**Insoluble (high-speed pellet) proteome of wild-type Saccharomyces cerevisiae grown at 25 °C (rows 1–176 of 2828)**

Wild-type baker's yeast was grown at 25 °C, lysed gently by cryogenic milling, and spun at high speed to collect the insoluble pellet. This pellet holds membranes, large complexes such as ribosomes, and any aggregated protein. At this unstressed temperature it serves as the baseline for heat-induced aggregation.

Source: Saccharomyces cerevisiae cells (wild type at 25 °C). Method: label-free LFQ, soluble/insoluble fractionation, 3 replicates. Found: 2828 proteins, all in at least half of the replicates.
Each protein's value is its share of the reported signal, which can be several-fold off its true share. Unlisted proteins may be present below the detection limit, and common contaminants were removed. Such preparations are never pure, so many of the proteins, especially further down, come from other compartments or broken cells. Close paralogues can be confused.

| rank | gene name | protein id | description | amount (ppm) | known location |
| --- | --- | --- | --- | --- | --- |
| 1 | TEF1 | P02994 | Elongation factor 1-alpha | 35000 | cytoplasm and cytoskeleton |
| 2 | PMA1/PMA2 | P05030 | Plasma membrane ATPase 1 | 21000 | cell membrane |
| 3 | TDH3 | P00359 | Glyceraldehyde-3-phosphate dehydrogenase 3 | 20000 | cytoplasm and mitochondrion |
| 4 | RPL4A | P10664 | Large ribosomal subunit protein uL4A | 18000 | cytoplasm and nucleus |
| 5 | CDC19 | P00549 | Pyruvate kinase 1 | 18000 |  |
| 6 | PDC1 | P06169 | Pyruvate decarboxylase isozyme 1 | 17000 | cytoplasm and nucleus |
| 7 | SSA2 | P10592 | Heat shock protein SSA2 | 15000 | cytoplasm and secreted |
| 8 | SSB1 | P11484 | Ribosome-associated molecular chaperone SSB1 | 15000 | cytoplasm |
| 9 | EFT1 | P32324 | Elongation factor 2 | 14000 | cytoplasm |
| 10 | RPS11B/RPS11A | P0CX48 | Small ribosomal subunit protein uS17B | 11000 | cytoplasm |
| 11 | ENO2 | P00925 | Enolase 2 | 11000 | cytoplasm |
| 12 | ADH1 | P00330 | Alcohol dehydrogenase 1 | 11000 | cytoplasm |
| 13 | RPS3 | P05750 | Small ribosomal subunit protein uS3 | 9900 | cytoplasm |
| 14 | RPS18B/RPS18A | P0CX56 | Small ribosomal subunit protein uS13B | 9800 | cytoplasm |
| 15 | RPS8B/RPS8A | P0CX40 | Small ribosomal subunit protein eS8B | 9500 | cytoplasm |
| 16 | RPS6B/RPS6A | P0CX38 | Small ribosomal subunit protein eS6B | 9500 | cytoplasm and nucleus |
| 17 | RPL20B/RPL20A | P0CX24 | Large ribosomal subunit protein eL20B | 9500 | cytoplasm |
| 18 | RPL8B | P29453 | Large ribosomal subunit protein eL8B | 9200 | cytoplasm |
| 19 | RPL3 | P14126 | Large ribosomal subunit protein uL3 | 9000 | cytoplasm |
| 20 | RPL2B/RPL2A | P0CX46 | Large ribosomal subunit protein uL2B | 8800 | cytoplasm |
| 21 | RPS7A | P26786 | Small ribosomal subunit protein eS7A | 8800 | cytoplasm and nucleus |
| 22 | RPS1A | P33442 | Small ribosomal subunit protein eS1A | 8700 | cytoplasm |
| 23 | HSC82 | P15108 | ATP-dependent molecular chaperone HSC82 | 8700 | cytoplasm and mitochondrion |
| 24 | PGK1 | P00560 | Phosphoglycerate kinase | 8700 | cytoplasm and mitochondrion |
| 25 | RPL6B | P05739 | Large ribosomal subunit protein eL6B | 8600 | cytoplasm |
| 26 | RPL15A | P05748 | Large ribosomal subunit protein eL15A | 8400 | cytoplasm |
| 27 | RPL13B | P40212 | Large ribosomal subunit protein eL13B | 8400 | cytoplasm |
| 28 | RPL7B/RPL7A | Q12213 | Large ribosomal subunit protein uL30B | 8300 | cytoplasm |
| 29 | YEF3 | P16521 | Elongation factor 3A | 8200 | cytoplasm and cytosol |
| 30 | RPL12B/RPL12A | P0CX54 | Large ribosomal subunit protein uL11B | 7900 | cytoplasm |
| 31 | RPL17A | P05740 | Large ribosomal subunit protein uL22A | 7800 | cytoplasm |
| 32 | RPS17B/RPS17A | P14127 | Small ribosomal subunit protein eS17B | 7500 | cytoplasm |
| 33 | RPL26B | P53221 | Large ribosomal subunit protein uL24B | 7000 | cytoplasm |
| 34 | RPL27A/RPL27B | P0C2H6 | Large ribosomal subunit protein eL27A | 7000 | cytoplasm |
| 35 | RPP0 | P05317 | Large ribosomal subunit protein uL10 | 6900 | cytoplasm |
| 36 | RPS13 | P05756 | Small ribosomal subunit protein uS15 | 6800 | cytoplasm |
| 37 | RPL19B/RPL19A | P0CX83 | Large ribosomal subunit protein eL19 | 6700 | cytoplasm |
| 38 | RPS4B/RPS4A | P0CX36 | Small ribosomal subunit protein eS4B | 6700 | cytoplasm |
| 39 | RPL21A | Q02753 | Large ribosomal subunit protein eL21A | 6600 | cytoplasm |
| 40 | RPS9B | P05755 | Small ribosomal subunit protein uS4B | 6300 | cytoplasm and nucleus |
| 41 | RPL30 | P14120 | Large ribosomal subunit protein eL30 | 6200 | cytoplasm |
| 42 | RPS14B | P39516 | Small ribosomal subunit protein uS11B | 6200 | cytoplasm and nucleus |
| 43 | RPL18B/RPL18A | P0CX50 | Large ribosomal subunit protein eL18B | 6100 | cytoplasm |
| 44 | RPS5 | P26783 | Small ribosomal subunit protein uS7 | 6100 | cytoplasm |
| 45 | RPL35B/RPL35A | P0CX85 | Large ribosomal subunit protein uL29B | 5800 | cytoplasm |
| 46 | RPS19B/RPS19A | P07281 | Small ribosomal subunit protein eS19B | 5700 | cytoplasm |
| 47 | RPS24B/RPS24A | P0CX32 | Small ribosomal subunit protein eS24B | 5700 | cytoplasm |
| 48 | RPS2 | P25443 | Small ribosomal subunit protein uS5 | 5700 | cytoplasm and nucleus |
| 49 | RPS16B/RPS16A | P0CX52 | Small ribosomal subunit protein uS9B | 5600 | cytoplasm |
| 50 | RPL10 | P41805 | Large ribosomal subunit protein uL16 | 5400 | cytoplasm |
| 51 | RPL28 | P02406 | Large ribosomal subunit protein uL15 | 4900 | cytoplasm |
| 52 | RPL25 | P04456 | Large ribosomal subunit protein uL23 | 4900 | cytoplasm |
| 53 | RPL11B/RPL11A | Q3E757 | Large ribosomal subunit protein uL5B | 4800 | cytoplasm and nucleus |
| 54 | POR1 | P04840 | Non-selective voltage-gated ion channel 1 | 4600 | mitochondrion |
| 55 | FAS1 | P07149 | Fatty acid synthase subunit beta | 4600 |  |
| 56 | RPS12 | P48589 | Small ribosomal subunit protein eS12 | 4500 | cytoplasm |
| 57 | RPL14B/RPL14A | P38754 | Large ribosomal subunit protein eL14B | 4400 | cytoplasm |
| 58 | RPL1B/RPL1A | P0CX44 | Large ribosomal subunit protein uL1B | 4200 | cytoplasm |
| 59 | ASC1 | P38011 | Small ribosomal subunit protein RACK1 | 4200 | cytoplasm |
| 60 | FAS2 | P19097 | Fatty acid synthase subunit alpha | 4100 |  |
| 61 | PAB1 | P04147 | Polyadenylate-binding protein, cytoplasmic and nuclear | 3900 | cytoplasm and nucleus |
| 62 | RPL31A | P0C2H8 | Large ribosomal subunit protein eL31A | 3900 | cytoplasm |
| 63 | RPL16A | P26784 | Large ribosomal subunit protein uL13A | 3800 | cytoplasm |
| 64 | FBA1 | P14540 | Fructose-bisphosphate aldolase | 3800 |  |
| 65 | RPL32 | P38061 | Large ribosomal subunit protein eL32 | 3500 | cytoplasm |
| 66 | RPS20 | P38701 | Small ribosomal subunit protein uS10 | 3500 | cytoplasm |
| 67 | RPL9A | P05738 | Large ribosomal subunit protein uL6A | 3500 | cytoplasm |
| 68 | TY1B-PR1 | P0C2I9 | Transposon Ty1-PR1 Gag-Pol polyprotein | 3500 | cytoplasm and nucleus |
| 69 | RPS0B | P46654 | Small ribosomal subunit protein uS2B | 3400 | cytoplasm |
| 70 | RPP2B | P02400 | Large ribosomal subunit protein P2B | 3400 | cytoplasm |
| 71 | RPS22B/RPS22A | Q3E7Y3 | Small ribosomal subunit protein uS8B | 3300 | cytoplasm |
| 72 | RPS27B/RPS27A | P38711 | Small ribosomal subunit protein eS27B | 3200 | cytoplasm |
| 73 | ATP1 | P07251 | ATP synthase subunit alpha, mitochondrial | 3200 | mitochondrion |
| 74 | RPL36B | O14455 | Large ribosomal subunit protein eL36B | 3100 | cytoplasm |
| 75 | RPL38 | P49167 | Large ribosomal subunit protein eL38 | 3100 | cytoplasm |
| 76 | RPL24B | P24000 | Large ribosomal subunit protein eL24B | 3100 | cytoplasm |
| 77 | RPL33A | P05744 | Large ribosomal subunit protein eL33A | 3000 | cytoplasm |
| 78 | STM1 | P39015 | Suppressor protein STM1 | 3000 | cytoplasm and nucleus |
| 79 | FKS1 | P38631 | 1,3-beta-glucan synthase component FKS1 | 2900 | mitochondrion and cell membrane |
| 80 | ATP2 | P00830 | ATP synthase subunit beta, mitochondrial | 2800 | mitochondrion |
| 81 | RPL34A/RPL34B | P87262 | Large ribosomal subunit protein eL34A | 2800 | cytoplasm |
| 82 | RPL5 | P26321 | Large ribosomal subunit protein uL18 | 2800 | cytoplasm and nucleus |
| 83 | TPI1 | P00942 | Triosephosphate isomerase | 2700 |  |
| 84 | GPM1 | P00950 | Phosphoglycerate mutase 1 | 2700 | cytoplasm and mitochondrion |
| 85 | RPS26B/RPS26A | P39939 | Small ribosomal subunit protein eS26B | 2600 | cytoplasm |
| 86 | PET9 | P18239 | ADP,ATP carrier protein 2 | 2600 | mitochondrion |
| 87 | RPL43B/RPL43A | P0CX26 | Large ribosomal subunit protein eL43B | 2600 | cytoplasm |
| 88 | VPS13 | Q07878 | Intermembrane lipid transfer protein VPS13 | 2600 | endosome membrane and mitochondrion |
| 89 | RPL16B | P26785 | Large ribosomal subunit protein uL13B | 2500 | cytoplasm |
| 90 | TEF4 | P36008 | Elongation factor 1-gamma 2 | 2400 | cytoplasm |
| 91 | TIF1 | P10081 | ATP-dependent RNA helicase eIF4A | 2300 | cytoplasm |
| 92 | HIS3 | P06633 | Imidazoleglycerol-phosphate dehydratase | 2300 |  |
| 93 | RPS31/RPL40B/RPL40A/… | P05759 | Ubiquitin-ribosomal protein eS31 fusion protein | 2300 | cytoplasm and nucleus |
| 94 | ALD6 | P54115 | Magnesium-activated aldehyde dehydrogenase, cytosolic | 2300 | cytoplasm |
| 95 | NOP56 | Q12460 | Nucleolar protein 56 | 2300 | nucleus and nucleolus |
| 96 | ACC1 | Q00955 | Acetyl-CoA carboxylase | 2200 | cytoplasm and endoplasmic reticulum |
| 97 | HHF1 | P02309 | Histone H4 | 2200 | nucleus and chromosome |
| 98 | RPS1B | P23248 | Small ribosomal subunit protein eS1B | 2200 | cytoplasm |
| 99 | ILV5 | P06168 | Ketol-acid reductoisomerase, mitochondrial | 2100 | mitochondrion |
| 100 | SSC1 | P0CS90 | Import motor subunit, mitochondrial | 2100 | mitochondrion |
| 101 | SSZ1 | P38788 | Ribosome-associated complex subunit SSZ1 | 2100 | cytoplasm |
| 102 | RPS23B/RPS23A | P0CX30 | Small ribosomal subunit protein uS12B | 2100 | cytoplasm |
| 103 | ECM33 | P38248 | Cell wall protein ECM33 | 2000 | cell membrane and secreted |
| 104 | PFK1 | P16861 | ATP-dependent 6-phosphofructokinase subunit alpha | 2000 | cytoplasm and mitochondrion |
| 105 | NDE1 | P40215 | External NADH-ubiquinone oxidoreductase 1, mitochondrial | 1900 | mitochondrion |
| 106 | RPS10A/RPS10B | Q08745 | Small ribosomal subunit protein eS10A | 1900 | cytoplasm |
| 107 | DED1 | P06634 | ATP-dependent RNA helicase DED1 | 1900 | cytoplasm |
| 108 | RTN1 | Q04947 | Reticulon-like protein 1 | 1900 | endoplasmic reticulum |
| 109 | YHB1 | P39676 | Flavohemoprotein | 1800 | cytoplasm |
| 110 | VMA1 | P17255 | V-type proton ATPase catalytic subunit A | 1800 | vacuole |
| 111 | GDH1 | P07262 | NADP-specific glutamate dehydrogenase 1 | 1800 |  |
| 112 | PGI1 | P12709 | Glucose-6-phosphate isomerase | 1800 | cytoplasm and cytosol |
| 113 | QCR2 | P07257 | Cytochrome b-c1 complex subunit 2, mitochondrial | 1800 | mitochondrion |
| 114 | MIR1 | P23641 | Mitochondrial phosphate carrier protein | 1800 | mitochondrion |
| 115 | NOP58 | Q12499 | Nucleolar protein 58 | 1700 | nucleus and nucleolus |
| 116 | RPL23B/RPL23A | P0CX42 | Large ribosomal subunit protein uL14B | 1700 | cytoplasm |
| 117 | SAH1 | P39954 | Adenosylhomocysteinase | 1700 |  |
| 118 | GND1 | P38720 | 6-phosphogluconate dehydrogenase, decarboxylating 1 | 1700 | cytoplasm |
| 119 | GLT1 | Q12680 | Glutamate synthase [NADH] | 1600 |  |
| 120 | RPP2A | P05319 | Large ribosomal subunit protein P2A | 1600 | cytoplasm |
| 121 | SSE1 | P32589 | Heat shock protein homolog SSE1 | 1600 | cytoplasm |
| 122 | VMA2 | P16140 | V-type proton ATPase subunit B | 1500 | vacuole |
| 123 | ACT1 | P60010 | Actin | 1500 | cytoplasm and cytoskeleton |
| 124 | SNU13 | P39990 | 13 kDa ribonucleoprotein-associated protein | 1500 | nucleus and nucleolus |
| 125 | PFK2 | P16862 | ATP-dependent 6-phosphofructokinase subunit beta | 1500 | cytoplasm and mitochondrion |
| 126 | ARB1 | P40024 | ABC transporter ATP-binding protein ARB1 | 1500 | cytoplasm and nucleus |
| 127 | HTB1/HTB2 | P02293 | Histone H2B.1 | 1500 | nucleus and chromosome |
| 128 | RBG1 | P39729 | Ribosome-interacting GTPase 1 | 1500 | cytoplasm |
| 129 | RPS15 | Q01855 | Small ribosomal subunit protein uS19 | 1500 | cytoplasm |
| 130 | RPG1 | P38249 | Eukaryotic translation initiation factor 3 subunit A | 1500 | cytoplasm |
| 131 | ERG6 | P25087 | Sterol 24-C-methyltransferase ERG6 | 1400 | microsome and mitochondrion |
| 132 | GUS1 | P46655 | Glutamate--tRNA ligase, cytoplasmic | 1400 | cytoplasm and mitochondrion |
| 133 | MRH1 | Q12117 | Protein MRH1 | 1400 | cell membrane and mitochondrion |
| 134 | CYS4 | P32582 | Cystathionine beta-synthase | 1400 |  |
| 135 | SNQ2 | P32568 | Protein SNQ2 | 1300 | membrane |
| 136 | URA2 | P07259 | Multifunctional protein URA2 | 1300 | cytoplasm |
| 137 | TMA19 | P35691 | Translationally-controlled tumor protein homolog | 1300 | cytoplasm and cytoskeleton |
| 138 | MBF1 | O14467 | Multiprotein-bridging factor 1 | 1300 | cytoplasm and nucleus |
| 139 | VPH1 | P32563 | V-type proton ATPase subunit a, vacuolar isoform | 1300 | vacuole |
| 140 | PSA1 | P41940 | Mannose-1-phosphate guanyltransferase | 1300 | cytoplasm |
| 141 | HTA2/HTA1 | P04912 | Histone H2A.2 | 1300 | nucleus and chromosome |
| 142 | KAR2 | P16474 | Endoplasmic reticulum chaperone BiP | 1300 | endoplasmic reticulum |
| 143 | RPL6A | Q02326 | Large ribosomal subunit protein eL6A | 1300 | cytoplasm |
| 144 | BMH1 | P29311 | Protein BMH1 | 1300 |  |
| 145 | RPS25A/RPS25B | Q3E792 | Small ribosomal subunit protein eS25A | 1200 | cytoplasm |
| 146 | IMD3 | P50095 | Inosine-5'-monophosphate dehydrogenase 3 | 1200 | cytoplasm |
| 147 | HSP60 | P19882 | Heat shock protein 60, mitochondrial | 1200 | mitochondrion |
| 148 | RPS30B/RPS30A | P0CX34 | Small ribosomal subunit protein eS30B | 1200 | cytoplasm |
| 149 | SCP160 | P06105 | Protein SCP160 | 1200 | endoplasmic reticulum and nucleus |
| 150 | GCD11 | P32481 | Eukaryotic translation initiation factor 2 subunit gamma | 1200 | cytoplasm and cytosol |
| 151 | NSR1 | P27476 | Nuclear localization sequence-binding protein | 1200 | nucleus and nucleolus |
| 152 | BFR1 | P38934 | Nuclear segregation protein BFR1 | 1100 |  |
| 153 | RPL22A | P05749 | Large ribosomal subunit protein eL22A | 1100 | cytoplasm |
| 154 | VAS1 | P07806 | Valine--tRNA ligase, mitochondrial | 1100 | cytoplasm and mitochondrion |
| 155 | COR1 | P07256 | Cytochrome b-c1 complex subunit 1, mitochondrial | 1100 | mitochondrion |
| 156 | ILS1 | P09436 | Isoleucine--tRNA ligase, cytoplasmic | 1100 | cytoplasm |
| 157 | ZUO1 | P32527 | Zuotin | 1100 | cytoplasm |
| 158 | EGD2 | P38879 | Nascent polypeptide-associated complex subunit alpha | 1100 | cytoplasm and nucleus |
| 159 | DPS1 | P04802 | Aspartate--tRNA ligase, cytoplasmic | 1100 | cytoplasm |
| 160 | FAA1 | P30624 | Long-chain-fatty-acid--CoA ligase 1 | 1100 | lipid droplet and cell membrane |
| 161 | RPS29A | P41057 | Small ribosomal subunit protein uS14A | 1100 | cytoplasm |
| 162 | PIL1 | P53252 | Sphingolipid long chain base-responsive protein PIL1 | 1000 | lipid droplet |
| 163 | TKL1 | P23254 | Transketolase 1 | 1000 |  |
| 164 | NOP1 | P15646 | rRNA 2'-O-methyltransferase fibrillarin | 1000 | nucleus and nucleolus |
| 165 | ERG11 | P10614 | Lanosterol 14-alpha demethylase CYP51 | 1000 | endoplasmic reticulum |
| 166 | TAL1 | P15019 | Transaldolase | 980 |  |
| 167 | SCS2 | P40075 | Vesicle-associated membrane protein-associated protein SCS2 | 970 | endoplasmic reticulum and nucleus |
| 168 | GAS1 | P22146 | 1,3-beta-glucanosyltransferase GAS1 | 970 | cell membrane and secreted |
| 169 | HXK2 | P04807 | Hexokinase-2 | 960 |  |
| 170 | SAC1 | P32368 | Phosphatidylinositol-3-phosphatase SAC1 | 940 | endoplasmic reticulum and Golgi |
| 171 | RRP5 | Q05022 | rRNA biogenesis protein RRP5 | 930 | nucleus and nucleolus |
| 172 | ERG9 | P29704 | Squalene synthase ERG9 | 930 | endoplasmic reticulum and microsome |
| 173 | SPF1 | P39986 | Endoplasmic reticulum transmembrane helix translocase | 930 | endoplasmic reticulum |
| 174 | NEW1 | Q08972 | [NU+] prion formation protein 1 | 930 | cytoplasm and nucleus |
| 175 | DPM1 | P14020 | Dolichol-phosphate mannosyltransferase | 920 | endoplasmic reticulum |
| 176 | NIP1 | P32497 | Eukaryotic translation initiation factor 3 subunit C | 910 | cytoplasm |

Ribosomal proteins fill most of the top ranks, with the plasma membrane proton pump PMA1 second, as expected for a high-speed pellet that collects ribosomes and membranes. Abundant cytosolic enzymes such as TDH3, CDC19 and PDC1 still rank highly, reflecting carry-over from the lysate.